== A0A287R987 Uncharacterized protein in Hordeum vulgare ==

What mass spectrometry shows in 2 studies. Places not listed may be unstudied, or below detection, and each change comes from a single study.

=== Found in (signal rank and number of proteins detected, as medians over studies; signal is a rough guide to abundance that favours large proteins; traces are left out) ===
  root tip; #1200 of 3900 (1 study)
  shoot; #1200 of 1800 (1 study)

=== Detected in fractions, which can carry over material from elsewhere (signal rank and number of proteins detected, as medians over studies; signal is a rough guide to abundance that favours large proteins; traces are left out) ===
  root tip, chromosome-depleted fraction; #980 of 4200 (1 study)

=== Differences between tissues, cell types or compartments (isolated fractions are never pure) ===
  shoot vs root, untreated [Hordeum vulgare]: 1.9x higher (n=3)